Title: vit-3 (Vitellogenin-3), Caenorhabditis elegans

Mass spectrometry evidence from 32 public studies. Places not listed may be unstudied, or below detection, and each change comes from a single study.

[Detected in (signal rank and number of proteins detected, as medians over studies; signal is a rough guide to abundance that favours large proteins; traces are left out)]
germline  #1 of 720 (1 study)
embryo  #17 of 1900 (1 study)
gravid adult  #32 of 3400 (1 study)
whole animal  #64 of 4300 (5 studies, 8 to 610)
whole organism  #84 of 4100 (6 studies, 3 to 1300)
whole body  #150 of 3300 (10 studies, middle half 85 to 270)
whole worm  #190 of 1400 (1 study)
intestine  #240 of 2100 (1 study)
gonad  #280 of 2500 (1 study)
adult worm  #250 of 2100 (1 study)
whole body (Caenorhabditis elegans with Salmonella enterica)  #120 of 320 (1 study)
young adult  #660 of 1100 (3 studies, 410 to 1200)

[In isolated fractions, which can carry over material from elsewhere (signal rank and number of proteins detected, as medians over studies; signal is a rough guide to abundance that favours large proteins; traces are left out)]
whole animal, insoluble fraction  #68 of 3900 (1 study)
whole animal, polysomes  #230 of 2900 (1 study)

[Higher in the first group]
single whole adult Caenorhabditis elegans worms; adult day 10 vs adult day 1: 6.3× (n=10)
single whole adult Caenorhabditis elegans worms; adult day 5 vs adult day 1: 13× (n=11)
insoluble fraction of lysate from non-synchronized hsp-17 deletion Caenorhabditis elegans heated at 37 °C; added Sip1 vs no added chaperone: 3.2× (n=4)
whole adult Caenorhabditis elegans worms fed E. coli HT115; adult day 12 vs adult day 2, both control RNAi: 5.4× (n=5)

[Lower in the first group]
single whole aged Caenorhabditis elegans worms; mobility class C vs mobility class A: 3.2× (n=10)
single whole aged Caenorhabditis elegans worms; mobility class C vs mobility class B: 2.9× (n=10)
polysome fraction of Caenorhabditis elegans; GCN1 mutant vs wild type, young: 2.4× (n=3)
insoluble protein aggregates from Caenorhabditis elegans; day 6 vs day 0, wild type: 3.5× (n=3)
whole adult C. elegans worms; day 5 vs day 1 of adulthood, wild type: 1.6× (n=4)
whole adult Caenorhabditis elegans worms fed E. coli HT115; tif-1A RNAi vs control RNAi at adult day 12: 11× (n=5)
whole adult Caenorhabditis elegans wild-type N2 worms; Pseudomonas aeruginosa PA14 infection vs E. coli OP50 in wild-type worms: 2.7× (n=5)
whole 4-day-old adult Caenorhabditis elegans EG1285 unc-47p::GFP GABAergic reporter worms; 200 µg/mL silica nanoparticles vs water mock control: 3.8× (n=6)
whole wild-type Caenorhabditis elegans worms grown on E. coli; metformin (100 mM) vs untreated, in wild-type worms: 3× (n=3)

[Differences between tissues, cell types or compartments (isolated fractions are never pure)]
Caenorhabditis elegans; gonad vs intestine, single-worm tissue: 1.7× lower (n=6)
Caenorhabditis elegans; gonad vs intestine, tissue pooled from five worms: 2.3× lower (n=4)